## Rps26l4, 40S ribosomal protein S26 in Rattus norvegicus

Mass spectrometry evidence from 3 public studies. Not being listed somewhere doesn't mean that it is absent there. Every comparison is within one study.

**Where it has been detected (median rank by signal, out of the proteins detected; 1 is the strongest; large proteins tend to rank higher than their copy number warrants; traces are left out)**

- bone marrow mesenchymal stromal cells | no. 2200 of 7300 (1 study)

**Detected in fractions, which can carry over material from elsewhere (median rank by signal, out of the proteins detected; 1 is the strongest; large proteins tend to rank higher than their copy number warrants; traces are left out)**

- liver, microsomes | no. 190 of 5400 (1 study)

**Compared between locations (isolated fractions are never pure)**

- brain vs liver [Rattus norvegicus]: 1.9x lower (n=3)